**Acyl-CoAs in heads of fasted adult Drosophila melanogaster on a high-sugar versus normal diet**

Adult fruit flies were kept for ten days on either a normal diet or a high-sugar diet containing 30% sucrose, then fasted for 24 hours and flash-frozen before their heads were separated from their bodies. Acyl-CoAs, the activated forms of fatty acids used for fatty acid synthesis, elongation and oxidation, were measured by targeted LC-MS. A chronic high-sugar diet drives lipogenesis in flies and leads to obesity-like and insulin-resistant states, so acyl-CoA pools may reflect how the diet reshapes lipid metabolism after nutrients are withdrawn.

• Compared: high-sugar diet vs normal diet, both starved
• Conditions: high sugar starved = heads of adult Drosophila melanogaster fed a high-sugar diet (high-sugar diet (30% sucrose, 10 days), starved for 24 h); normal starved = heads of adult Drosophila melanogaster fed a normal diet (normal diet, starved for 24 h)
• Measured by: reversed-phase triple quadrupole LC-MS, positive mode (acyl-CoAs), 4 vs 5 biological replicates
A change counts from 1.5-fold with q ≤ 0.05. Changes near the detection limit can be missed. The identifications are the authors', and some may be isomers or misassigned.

Of 2 compounds tested, none was higher and 1 lower in “high sugar starved” than in “normal starved”.

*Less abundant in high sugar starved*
Compound	Fold change	q
Oleoyl-CoA	4.2x	0.05

Oleoyl-CoA, the CoA ester of the main monounsaturated fatty acid made by stearoyl-CoA desaturase, was lower in heads of fasted high-sugar-fed flies than in fasted flies on the normal diet. A fly head contains brain, eyes, and a small amount of fat body and muscle, so the measurement mixes several tissues.